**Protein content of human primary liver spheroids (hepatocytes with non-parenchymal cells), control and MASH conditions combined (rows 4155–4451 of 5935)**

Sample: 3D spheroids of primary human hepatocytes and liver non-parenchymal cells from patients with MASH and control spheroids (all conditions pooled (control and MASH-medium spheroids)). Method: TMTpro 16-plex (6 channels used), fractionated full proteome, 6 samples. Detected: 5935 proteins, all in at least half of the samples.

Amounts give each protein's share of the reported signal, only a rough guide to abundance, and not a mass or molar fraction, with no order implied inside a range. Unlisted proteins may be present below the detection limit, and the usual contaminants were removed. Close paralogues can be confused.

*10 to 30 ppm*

| Gene | Name |
| --- | --- |
| ABHD3 | Phospholipase ABHD3 |
| ABI3BP | Target of Nesh-SH3 |
| ACMSD | 2-amino-3-carboxymuconate-6-semialdehyde decarboxylase |
| ACTR10 | Actin-related protein 10 |
| ADCK1 | AarF domain-containing protein kinase 1 |
| APOBR | Apolipoprotein B receptor |
| ARHGAP12 | Rho GTPase-activating protein 12 |
| ARHGAP18 | Rho GTPase-activating protein 18 |
| ARHGAP25 | Rho GTPase-activating protein 25 |
| ARHGEF2 | Rho guanine nucleotide exchange factor 2 |
| ARIH1 | E3 ubiquitin-protein ligase ARIH1 |
| ARMC6 | Armadillo repeat-containing protein 6 |
| ARMC8 | Armadillo repeat-containing protein 8 |
| ATG3 | Ubiquitin-like-conjugating enzyme ATG3 |
| BOLA3 | BolA-like protein 3 |
| C17orf75 | Protein Njmu-R1 |
| CAMSAP1 | Calmodulin-regulated spectrin-associated protein 1 |
| CDC73 | Parafibromin |
| CHCHD2/CHCHD2P9 | Coiled-coil-helix-coiled-coil-helix domain-containing protein 2 |
| CHCHD4 | Mitochondrial intermembrane space import and assembly protein 40 |
| CHD1L | Chromodomain-helicase-DNA-binding protein 1-like |
| CHMP1A | Charged multivesicular body protein 1a |
| CHPT1 | Cholinephosphotransferase 1 |
| CIAO2B | Cytosolic iron-sulfur assembly component 2B |
| CNN1 | Calponin-1 |
| CNPY3 | Protein canopy homolog 3 |
| COA6 | Cytochrome c oxidase assembly factor 6 homolog |
| COL4A1 | Collagen alpha-1(IV) chain |
| COMMD7 | COMM domain-containing protein 7 |
| COMMD9 | COMM domain-containing protein 9 |
| COX15 | Heme A synthase COX15 |
| CTDP1 | RNA polymerase II subunit A C-terminal domain phosphatase |
| CTSH | Pro-cathepsin H |
| CWC22 | Pre-mRNA-splicing factor CWC22 homolog |
| CYP39A1 | 24-hydroxycholesterol 7-alpha-hydroxylase |
| DCAF7 | DDB1- and CUL4-associated factor 7 |
| DDO | D-aspartate oxidase |
| DENND11 | DENN domain-containing protein 11 |
| DHX38 | Pre-mRNA-splicing factor ATP-dependent RNA helicase PRP16 |
| DNAJC16 | DnaJ homolog subfamily C member 16 |
| DNASE2 | Deoxyribonuclease-2-alpha |
| DPAGT1 | UDP-N-acetylglucosamine--dolichyl-phosphate N-acetylglucosaminephosphotransferase |
| ECM2 | Extracellular matrix protein 2 |
| ECSIT | Evolutionarily conserved signaling intermediate in Toll pathway, mitochondrial |
| EIF4EBP2 | Eukaryotic translation initiation factor 4E-binding protein 2 |
| EOGT | EGF domain-specific O-linked N-acetylglucosamine transferase |
| EXOC6B | Exocyst complex component 6B |
| FAAH | Fatty-acid amide hydrolase 1 |
| FAM91A1 | Protein FAM91A1 |
| FBXO6 | F-box only protein 6 |
| GGA1 | ADP-ribosylation factor-binding protein GGA1 |
| GPR89B/GPR89A | Golgi pH regulator B |
| GRB14 | Growth factor receptor-bound protein 14 |
| GTPBP3 | 5-taurinomethyluridine-[tRNA] synthase subunit GTPB3, mitochondrial |
| HMCN1 | Hemicentin-1 |
| HNRNPLL | Heterogeneous nuclear ribonucleoprotein L-like |
| HYI | Putative hydroxypyruvate isomerase |
| IFI16 | Gamma-interferon-inducible protein 16 |
| IGLC3/IGLC2/IGLC1/… | Immunoglobulin lambda constant 3 |
| INPP5A | Inositol polyphosphate-5-phosphatase A |
| IRF2BPL | Probable E3 ubiquitin-protein ligase IRF2BPL |
| IRF3 | Interferon regulatory factor 3 |
| ITGB2 | Integrin beta-2 |
| ITM2B | Integral membrane protein 2B |
| KCNAB2 | Voltage-gated potassium channel subunit beta-2 |
| KIF2A | Kinesin-like protein KIF2A |
| LGMN | Legumain |
| LIG3 | DNA ligase 3 |
| LNPEP | Leucyl-cystinyl aminopeptidase |
| LPCAT1 | Lysophosphatidylcholine acyltransferase 1 |
| LRG1 | Leucine-rich alpha-2-glycoprotein |
| LURAP1L | Leucine rich adaptor protein 1-like |
| MAGI1 | Membrane-associated guanylate kinase, WW and PDZ domain-containing protein 1 |
| MAP3K7 | Mitogen-activated protein kinase kinase kinase 7 |
| MASP2 | Mannan-binding lectin serine protease 2 |
| MBP | Myelin basic protein |
| MEAK7 | MTOR-associated protein MEAK7 |
| MLX | Max-like protein X |
| MOB4 | MOB-like protein phocein |
| MOCS3 | Adenylyltransferase and sulfurtransferase MOCS3 |
| MOSPD2 | Motile sperm domain-containing protein 2 |
| MRM2 | rRNA methyltransferase 2, mitochondrial |
| MRPL12 | Large ribosomal subunit protein bL12m |
| MRPL55 | Large ribosomal subunit protein mL55 |
| MRPL57 | Large ribosomal subunit protein mL63 |
| MT2A/MT1H/MT1A/… | Metallothionein-2 |
| NAA25 | N-alpha-acetyltransferase 25, NatB auxiliary subunit |
| NMD3 | 60S ribosomal export protein NMD3 |
| NMNAT3 | Nicotinamide/nicotinic acid mononucleotide adenylyltransferase 3 |
| NOA1 | Nitric oxide-associated protein 1 |
| NOL6 | Nucleolar protein 6 |
| NOP14 | Nucleolar protein 14 |
| NPC1L1 | NPC1-like intracellular cholesterol transporter 1 |
| NPEPL1 | Probable aminopeptidase NPEPL1 |
| NSRP1 | Nuclear speckle splicing regulatory protein 1 |
| NTPCR | Cancer-related nucleoside-triphosphatase |
| NXF1 | Nuclear RNA export factor 1 |
| OTUD7B | OTU domain-containing protein 7B |
| PAK4 | Serine/threonine-protein kinase PAK 4 |
| PAPOLA | Poly(A) polymerase alpha |
| PDSS2 | All trans-polyprenyl-diphosphate synthase PDSS2 |
| PGM2L1 | Glucose 1,6-bisphosphate synthase |
| PIPSL | Putative PIP5K1A and PSMD4-like protein |
| PISD | Phosphatidylserine decarboxylase proenzyme, mitochondrial |
| PLCB3 | 1-phosphatidylinositol 4,5-bisphosphate phosphodiesterase beta-3 |
| PLEKHO2 | Pleckstrin homology domain-containing family O member 2 |
| POLR1D | DNA-directed RNA polymerases I and III subunit RPAC2 |
| PPP1R12C | Protein phosphatase 1 regulatory subunit 12C |
| PPP1R13L | RelA-associated inhibitor |
| PPP4R1 | Serine/threonine-protein phosphatase 4 regulatory subunit 1 |
| PPP4R3A | Serine/threonine-protein phosphatase 4 regulatory subunit 3A |
| PQBP1 | Polyglutamine-binding protein 1 |
| PRAP1 | Proline-rich acidic protein 1 |
| PSEN1 | Presenilin-1 |
| PTDSS1 | Phosphatidylserine synthase 1 |
| PTPN2 | Tyrosine-protein phosphatase non-receptor type 2 |
| QSOX2 | Sulfhydryl oxidase 2 |
| QTRT2 | Queuine tRNA-ribosyltransferase accessory subunit 2 |
| RALGAPA2 | Ral GTPase-activating protein subunit alpha-2 |
| RANBP6 | Ran-binding protein 6 |
| RASA2 | Ras GTPase-activating protein 2 |
| RETREG2 | Reticulophagy regulator 2 |
| RFC5 | Replication factor C subunit 5 |
| RNPS1 | RNA-binding protein with serine-rich domain 1 |
| RPA2 | Replication protein A 32 kDa subunit |
| RPRD2 | Regulation of nuclear pre-mRNA domain-containing protein 2 |
| RSRC2 | Arginine/serine-rich coiled-coil protein 2 |
| SEC14L4 | SEC14-like protein 4 |
| SELENOS | Selenoprotein S |
| SEPHS1 | Selenide, water dikinase 1 |
| SERPINA5 | Plasma serine protease inhibitor |
| SETX | Probable helicase senataxin |
| SF3B4 | Splicing factor 3B subunit 4 |
| SIRPA | Tyrosine-protein phosphatase non-receptor type substrate 1 |
| SLC22A3 | Solute carrier family 22 member 3 |
| SLC28A1 | Sodium/nucleoside cotransporter 1 |
| SLC43A1 | Large neutral amino acids transporter small subunit 3 |
| SPTLC3 | Serine palmitoyltransferase 3 |
| SRD5A1 | 3-oxo-5-alpha-steroid 4-dehydrogenase 1 |
| SRGAP3 | SLIT-ROBO Rho GTPase-activating protein 3 |
| STAG1 | Cohesin subunit SA-1 |
| SYNPO | Synaptopodin |
| TCEA3 | Transcription elongation factor A protein 3 |
| TCEAL4 | Transcription elongation factor A protein-like 4 |
| TEX2 | Testis-expressed protein 2 |
| THOC1 | THO complex subunit 1 |
| THOC7 | THO complex subunit 7 |
| TMEM45B | Transmembrane protein 45B |
| TMEM9B/TMEM9 | Transmembrane protein 9B |
| TMUB2 | Transmembrane and ubiquitin-like domain-containing protein 2 |
| TNFAIP8 | Tumor necrosis factor alpha-induced protein 8 |
| TPRG1L | Tumor protein p63-regulated gene 1-like protein |
| TRAFD1 | TRAF-type zinc finger domain-containing protein 1 |
| TRAPPC10 | Trafficking protein particle complex subunit 10 |
| TRIM26 | Tripartite motif-containing protein 26 |
| TRIM3 | Tripartite motif-containing protein 3 |
| TRIM4 | E3 ubiquitin-protein ligase TRIM4 |
| TTYH3 | Protein tweety homolog 3 |
| TYK2 | Non-receptor tyrosine-protein kinase TYK2 |
| UBR5 | E3 ubiquitin-protein ligase UBR5 |
| UBXN6 | UBX domain-containing protein 6 |
| UPP1 | Uridine phosphorylase 1 |
| UTP14A | U3 small nucleolar RNA-associated protein 14 homolog A |
| VEZT | Vezatin |
| VLDLR | Very low-density lipoprotein receptor |
| VPS26C | Vacuolar protein sorting-associated protein 26C |
| VSNL1 | Visinin-like protein 1 |
| VWF | von Willebrand factor |
| WDR48 | WD repeat-containing protein 48 |
| WIPF2 | WAS/WASL-interacting protein family member 2 |
| XPC | DNA repair protein complementing XP-C cells |
| XPNPEP3 | Xaa-Pro aminopeptidase 3 |
| YES1/FYN | Tyrosine-protein kinase Yes |
| YIPF6 | Protein YIPF6 |
| ZFAND2B | AN1-type zinc finger protein 2B |
| ZFYVE1 | Zinc finger FYVE domain-containing protein 1 |
| ZNF326 | DBIRD complex subunit ZNF326 |
| ZSWIM8 | Zinc finger SWIM domain-containing protein 8 |

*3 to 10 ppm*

| Gene name | Protein name |
| --- | --- |
| AAMP | Angio-associated migratory cell protein |
| ADIPOR2 | Adiponectin receptor protein 2 |
| ANKS1A | Ankyrin repeat and SAM domain-containing protein 1A |
| ARHGAP5 | Rho GTPase-activating protein 5 |
| ARHGEF16 | Rho guanine nucleotide exchange factor 16 |
| ATG4B | Cysteine protease ATG4B |
| ATG9A | Autophagy-related protein 9A |
| ATP6AP1 | V-type proton ATPase subunit S1 |
| BCAM | Basal cell adhesion molecule |
| BET1 | BET1 homolog |
| BET1L | BET1-like protein |
| BLTP1 | Bridge-like lipid transfer protein family member 1 |
| C9orf78 | Splicing factor C9orf78 |
| CAVIN3 | Caveolae-associated protein 3 |
| CCNYL1 | Cyclin-Y-like protein 1 |
| CD302 | CD302 antigen |
| CHPF | Chondroitin sulfate synthase 2 |
| COMMD1 | COMM domain-containing protein 1 |
| CSTF3 | Cleavage stimulation factor subunit 3 |
| CTDSP1 | Carboxy-terminal domain RNA polymerase II polypeptide A small phosphatase 1 |
| DCAF11 | DDB1- and CUL4-associated factor 11 |
| DCTN4 | Dynactin subunit 4 |
| DCUN1D5/DCUN1D4 | DCN1-like protein 5 |
| DMTN | Dematin |
| DNAJB14 | DnaJ homolog subfamily B member 14 |
| DNMBP | Dynamin-binding protein |
| DYRK1A | Dual specificity tyrosine-phosphorylation-regulated kinase 1A |
| EDIL3 | EGF-like repeat and discoidin I-like domain-containing protein 3 |
| ELP6 | Elongator complex protein 6 |
| EP300 | Histone acetyltransferase p300 |
| FAM177A1 | Protein FAM177A1 |
| FAM185A | Protein FAM185A |
| FGGY | FGGY carbohydrate kinase domain-containing protein |
| FMO1 | Flavin-containing monooxygenase 1 |
| FNTA | Protein farnesyltransferase/geranylgeranyltransferase type-1 subunit alpha |
| GCHFR | GTP cyclohydrolase 1 feedback regulatory protein |
| GDF6 | Growth/differentiation factor 6 |
| GFOD2 | Glucose-fructose oxidoreductase domain-containing protein 2 |
| GPKOW | G-patch domain and KOW motifs-containing protein |
| HELZ2 | 3'-5' exoribonuclease HELZ2 |
| HERC2 | E3 ubiquitin-protein ligase HERC2 |
| HIGD1A/HIGD1C | HIG1 domain family member 1A, mitochondrial |
| HLCS | Biotin--protein ligase |
| HMG20A | High mobility group protein 20A |
| HMGN3 | High mobility group nucleosome-binding domain-containing protein 3 |
| IBTK | Inhibitor of Bruton tyrosine kinase |
| INPPL1 | Phosphatidylinositol 3,4,5-trisphosphate 5-phosphatase 2 |
| INTS1 | Integrator complex subunit 1 |
| INTS10 | Integrator complex subunit 10 |
| KDM3B | Lysine-specific demethylase 3B |
| KHNYN | Protein KHNYN |
| KPNA6 | Importin subunit alpha-7 |
| LAMC3 | Laminin subunit gamma-3 |
| LRRC17 | Leucine-rich repeat-containing protein 17 |
| LRRC41 | Leucine-rich repeat-containing protein 41 |
| MCC | Colorectal mutant cancer protein |
| MCRIP2 | MAPK regulated corepressor interacting protein 2 |
| MDK | Midkine |
| METTL13 | eEF1A lysine and N-terminal methyltransferase |
| METTL14 | N(6)-adenosine-methyltransferase non-catalytic subunit METTL14 |
| METTL3 | N(6)-adenosine-methyltransferase catalytic subunit METTL3 |
| MFSD9 | Major facilitator superfamily domain-containing protein 9 |
| MPI | Mannose-6-phosphate isomerase |
| MRPS33 | Small ribosomal subunit protein mS33 |
| MSR1 | Macrophage scavenger receptor types I and II |
| MTFR1L | Mitochondrial fission regulator 1-like |
| MYO7B | Unconventional myosin-VIIb |
| MYORG | Myogenesis-regulating glycosidase |
| NAGPA | N-acetylglucosamine-1-phosphodiester alpha-N-acetylglucosaminidase |
| NAT2 | Arylamine N-acetyltransferase 2 |
| NCDN | Neurochondrin |
| NCOR1 | Nuclear receptor corepressor 1 |
| NGDN | Neuroguidin |
| OSGEPL1 | tRNA N6-adenosine threonylcarbamoyltransferase, mitochondrial |
| P2RX4 | P2X purinoceptor 4 |
| PDK2 | [Pyruvate dehydrogenase (acetyl-transferring)] kinase isozyme 2, mitochondrial |
| PHLDA2 | Pleckstrin homology-like domain family A member 2 |
| PIGK | GPI-anchor transamidase |
| PLCG1 | 1-phosphatidylinositol 4,5-bisphosphate phosphodiesterase gamma-1 |
| PLPP3 | Phospholipid phosphatase 3 |
| PNPLA2 | Patatin-like phospholipase domain-containing protein 2 |
| POLR1A | DNA-directed RNA polymerase I subunit RPA1 |
| POLR1C | DNA-directed RNA polymerases I and III subunit RPAC1 |
| PPIL4 | Peptidyl-prolyl cis-trans isomerase-like 4 |
| PPP1R10 | Serine/threonine-protein phosphatase 1 regulatory subunit 10 |
| PPP2R2D | Serine/threonine-protein phosphatase 2A 55 kDa regulatory subunit B delta isoform |
| PRKAB1 | 5'-AMP-activated protein kinase subunit beta-1 |
| PRPS2 | Ribose-phosphate pyrophosphokinase 2 |
| PRXL2B | Prostamide/prostaglandin F synthase |
| PTPMT1 | Phosphatidylglycerophosphatase and protein-tyrosine phosphatase 1 |
| PTS | 6-pyruvoyl tetrahydrobiopterin synthase |
| PVR | Poliovirus receptor |
| RAB22A | Ras-related protein Rab-22A |
| RAD21 | Double-strand-break repair protein rad21 homolog |
| RBBP6 | E3 ubiquitin-protein ligase RBBP6 |
| RELCH | RAB11-binding protein RELCH |
| RMC1 | Regulator of MON1-CCZ1 complex |
| RMND5A | E3 ubiquitin-protein transferase RMND5A |
| RNF214 | RING finger protein 214 |
| RTF1 | RNA polymerase-associated protein RTF1 homolog |
| SDHAF1 | Succinate dehydrogenase assembly factor 1, mitochondrial |
| SHARPIN | Sharpin |
| SHOC2 | Leucine-rich repeat protein SHOC-2 |
| SMARCC1 | SWI/SNF complex subunit SMARCC1 |
| SMG9 | Nonsense-mediated mRNA decay factor SMG9 |
| SRBD1 | S1 RNA-binding domain-containing protein 1 |
| ST3GAL6 | Type 2 lactosamine alpha-2,3-sialyltransferase |
| SULT1C2 | Sulfotransferase 1C2 |
| SYTL4 | Synaptotagmin-like protein 4 |
| TIMP2 | Metalloproteinase inhibitor 2 |
| TMEM106B | Transmembrane protein 106B |
| TRMT1L | tRNA (guanine(27)-N(2))-dimethyltransferase |
| TTC36 | Tetratricopeptide repeat protein 36 |
| VPS51 | Vacuolar protein sorting-associated protein 51 homolog |
| VTI1A | Vesicle transport through interaction with t-SNAREs homolog 1A |
| YY1 | Transcriptional repressor protein YY1 |
| ZDHHC5 | Palmitoyltransferase ZDHHC5 |
| ZNHIT2 | Zinc finger HIT domain-containing protein 2 |
| ZNRD2 | Protein ZNRD2 |